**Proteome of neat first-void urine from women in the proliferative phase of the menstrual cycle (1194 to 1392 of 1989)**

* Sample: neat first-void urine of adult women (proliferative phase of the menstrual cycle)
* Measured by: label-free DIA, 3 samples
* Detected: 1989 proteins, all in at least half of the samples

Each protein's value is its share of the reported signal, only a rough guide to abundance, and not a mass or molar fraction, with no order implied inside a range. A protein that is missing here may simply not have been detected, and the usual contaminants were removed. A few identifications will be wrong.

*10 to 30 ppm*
* ACAT1, Acetyl-CoA acetyltransferase, mitochondrial
* ACP1, Low molecular weight phosphotyrosine protein phosphatase
* ACTR2, Actin-related protein 2
* ACY3, N-acyl-aromatic-L-amino acid amidohydrolase (carboxylate-forming)
* ADAMTS1, A disintegrin and metalloproteinase with thrombospondin motifs 1
* ADGRL2, Adhesion G protein-coupled receptor L2
* ADH6, Alcohol dehydrogenase 6
* ALDH1L2, Mitochondrial 10-formyltetrahydrofolate dehydrogenase
* ALDH2, Aldehyde dehydrogenase, mitochondrial
* ALPI, Intestinal-type alkaline phosphatase
* APOB, Apolipoprotein B-100
* ARHGDIA, Rho GDP-dissociation inhibitor 1
* ARHGEF10L, Rho guanine nucleotide exchange factor 10-like protein
* ARL13B, ADP-ribosylation factor-like protein 13B
* ARPC1A, Actin-related protein 2/3 complex subunit 1A
* ARPC2, Actin-related protein 2/3 complex subunit 2
* ATP6V1G1, V-type proton ATPase subunit G 1
* ATP6V1H, V-type proton ATPase subunit H
* BAIAP2L1, BAR/IMD domain-containing adapter protein 2-like 1
* BASP1, Brain acid soluble protein 1
* BCAS1, Breast carcinoma-amplified sequence 1
* BTNL3, Butyrophilin-like protein 3
* C1R, Complement C1r subcomponent
* C4BPB, C4b-binding protein beta chain
* C5, Complement C5
* C8A, Complement component C8 alpha chain
* CAPN5, Calpain-5
* CCN4, CCN family member 4
* CCT2, T-complex protein 1 subunit beta
* CDA, Cytidine deaminase
* CDH4, Cadherin-4
* CEACAM1, Cell adhesion molecule CEACAM1
* CHI3L1, Chitinase-3-like protein 1
* CHMP4C, Charged multivesicular body protein 4c
* CLCA4, Calcium-activated chloride channel regulator 4
* CLIC4, Chloride intracellular channel protein 4
* CORO1B, Coronin-1B
* CRKL, Crk-like protein
* CRYM, Ketimine reductase mu-crystallin
* CTSO, Cathepsin O
* DBNL, Drebrin-like protein
* DPYS, Dihydropyrimidinase
* EEF1G, Elongation factor 1-gamma
* EHD4, EH domain-containing protein 4
* EMC10, ER membrane protein complex subunit 10
* EML2, Echinoderm microtubule-associated protein-like 2
* ENG, Endoglin
* ENOPH1, Enolase-phosphatase E1
* EPHA10, Ephrin type-A receptor 10
* EPHA4, Ephrin type-A receptor 4
* F13B, Coagulation factor XIII B chain
* FAM25A/FAM25C/FAM25G, Protein FAM25A
* FASN, Fatty acid synthase
* FCGR2A, Low affinity immunoglobulin gamma Fc region receptor II-a
* FETUB, Fetuin-B
* FLOT2, Flotillin-2
* FURIN, Furin
* GAS1, Growth arrest-specific protein 1
* GDA, Guanine deaminase
* GET3, ATPase GET3
* GK, Glycerol kinase
* GLUD1, Glutamate dehydrogenase 1, mitochondrial
* GMPR2, GMP reductase 2
* GNAI1, Guanine nucleotide-binding protein G(i) subunit alpha-1
* GNAI3, Guanine nucleotide-binding protein G(i) subunit alpha-3
* GNPDA1, Glucosamine-6-phosphate deaminase 1
* GPT, Alanine aminotransferase 1
* GSTM1, Glutathione S-transferase Mu 1
* HAAO, 3-hydroxyanthranilate 3,4-dioxygenase
* HLA-C, HLA class I histocompatibility antigen, C alpha chain
* HNRNPK, Heterogeneous nuclear ribonucleoprotein K
* HPD, 4-hydroxyphenylpyruvate dioxygenase
* HTRA3, Serine protease HTRA3
* IDS, Iduronate 2-sulfatase
* IFT25, Intraflagellar transport protein 25 homolog
* IGHV1-8, Immunoglobulin heavy variable 1-8
* IGHV2-26, Immunoglobulin heavy variable 2-26
* IGHV2-5, Immunoglobulin heavy variable 2-5
* IGHV3-38, Probable non-functional immunoglobulin heavy variable 3-38
* IGKV6-21, Immunoglobulin kappa variable 6-21
* IGLON5, IgLON family member 5
* IGLV3-9, Immunoglobulin lambda variable 3-9
* IMPA1, Inositol monophosphatase 1
* ITLN1, Intelectin-1
* KLK6, Kallikrein-6
* KLRK1, NKG2-D type II integral membrane protein
* LAMB1, Laminin subunit beta-1
* LGMN, Legumain
* LSR, Lipolysis-stimulated lipoprotein receptor
* LY6H, Lymphocyte antigen 6H
* LYPLA1, Acyl-protein thioesterase 1
* MACROH2A1, Core histone macro-H2A.1
* MALRD1, MAM and LDL-receptor class A domain-containing protein 1
* MAN2B1, Lysosomal alpha-mannosidase
* MASP1, Mannan-binding lectin serine protease 1
* MDH2, Malate dehydrogenase, mitochondrial
* MFGE8, Lactadherin
* MIOX, Inositol oxygenase
* MMP2, 72 kDa type IV collagenase
* MST1, Hepatocyte growth factor-like protein
* MUC5AC, Mucin-5AC
* MVB12A, Multivesicular body subunit 12A
* NAMPT, Nicotinamide phosphoribosyltransferase
* NCCRP1, F-box only protein 50
* NCSTN, Nicastrin
* NDRG1, Protein NDRG1
* NIT2, Omega-amidase NIT2
* NOTCH2, Neurogenic locus notch homolog protein 2
* NPHS1, Nephrin
* NT5C, 5'(3')-deoxyribonucleotidase, cytosolic type
* OIT3, Oncoprotein-induced transcript 3 protein
* OTUB1, Ubiquitin thioesterase OTUB1
* P2RX4, P2X purinoceptor 4
* PAFAH1B1, Platelet-activating factor acetylhydrolase IB subunit beta
* PARD6B, Partitioning defective 6 homolog beta
* PCCA, Propionyl-CoA carboxylase alpha chain, mitochondrial
* PDCD10, Programmed cell death protein 10
* PDGFC, Platelet-derived growth factor C
* PGM1, Phosphoglucomutase-1
* PKLR, Pyruvate kinase PKLR
* PLXNB1, Plexin-B1
* PLXNB2, Plexin-B2
* POMGNT1, Protein O-linked-mannose beta-1,2-N-acetylglucosaminyltransferase 1
* PPA1, Inorganic pyrophosphatase
* PPP1R3F, Protein phosphatase 1 regulatory subunit 3F
* PPP2CB/PPP2CA, Serine/threonine-protein phosphatase 2A catalytic subunit beta isoform
* PRG4, Proteoglycan 4
* PRKAR2A, cAMP-dependent protein kinase type II-alpha regulatory subunit
* PRTN3, Myeloblastin
* PSMA1, Proteasome subunit alpha type-1
* PSMA3, Proteasome subunit alpha type-3
* PSMA5, Proteasome subunit alpha type-5
* PSMB1, Proteasome subunit beta type-1
* PSMC6, 26S proteasome regulatory subunit 10B
* PTGFRN, Prostaglandin F2 receptor negative regulator
* PTGR2, Prostaglandin reductase 2
* PTPRD, Receptor-type tyrosine-protein phosphatase delta
* PXDN, Peroxidasin homolog
* RAB29, Ras-related protein Rab-7L1
* RAB4A, Ras-related protein Rab-4A
* RAB8A, Ras-related protein Rab-8A
* RACK1, Small ribosomal subunit protein RACK1
* RAP2B, Ras-related protein Rap-2b
* RARRES1, Retinoic acid receptor responder protein 1
* RBKS, Ribokinase
* RDX, Radixin
* RENBP, N-acylglucosamine 2-epimerase
* RNF150, RING finger protein 150
* RNPEP, Aminopeptidase B
* RPL23A, Large ribosomal subunit protein uL23
* RPL29, Large ribosomal subunit protein eL29
* RPS3A, Small ribosomal subunit protein eS1
* RPS7, Small ribosomal subunit protein eS7
* RPS8, Small ribosomal subunit protein eS8
* SCARB2, Lysosome membrane protein 2
* SCUBE1, Signal peptide, CUB and EGF-like domain-containing protein 1
* SEMA4B, Semaphorin-4B
* SERPINB7, Serpin B7
* SERPIND1, Heparin cofactor 2
* SEZ6L, Seizure 6-like protein
* SEZ6L2, Seizure 6-like protein 2
* SFRP1, Secreted frizzled-related protein 1
* SH3BGRL, Adapter SH3BGRL
* SIRPB2, Signal-regulatory protein beta-2
* SLAMF1, Signaling lymphocytic activation molecule
* SLC25A3, Solute carrier family 25 member 3
* SLC3A1, Amino acid transporter heavy chain SLC3A1
* SLC44A4, Choline transporter-like protein 4
* SLC4A1, Band 3 anion transport protein
* SLK, STE20-like serine/threonine-protein kinase
* SMG8, Nonsense-mediated mRNA decay factor SMG8
* SMPD1, Sphingomyelin phosphodiesterase
* SRSF3, Serine/arginine-rich splicing factor 3
* STC1, Stanniocalcin-1
* STXBP2, Syntaxin-binding protein 2
* SULT2B1, Sulfotransferase 2B1
* SUMO2, Small ubiquitin-related modifier 2
* TACSTD2, Tumor-associated calcium signal transducer 2
* TAGLN2, Transgelin-2
* TBCA, Tubulin-specific chaperone A
* TCP1, T-complex protein 1 subunit alpha
* TFR2, Transferrin receptor protein 2
* TJP1, Tight junction protein 1
* TKT, Transketolase
* TMED1, Transmembrane emp24 domain-containing protein 1
* TMED3, Transmembrane emp24 domain-containing protein 3
* TMPRSS11D, Transmembrane protease serine 11D
* TNFRSF8, Tumor necrosis factor receptor superfamily member 8
* TPMT, Thiopurine S-methyltransferase
* TSPAN9, Tetraspanin-9
* TTC38, Tetratricopeptide repeat protein 38
* TXNL1, Thioredoxin-like protein 1
* UGP2, UTP--glucose-1-phosphate uridylyltransferase
* UNC5C, Netrin receptor UNC5C
* USP5, Ubiquitin carboxyl-terminal hydrolase 5
* VIM, Vimentin
* XYLT2, Xylosyltransferase 2
* YWHAH, 14-3-3 protein eta
* ZDHHC1, Palmitoyltransferase ZDHHC1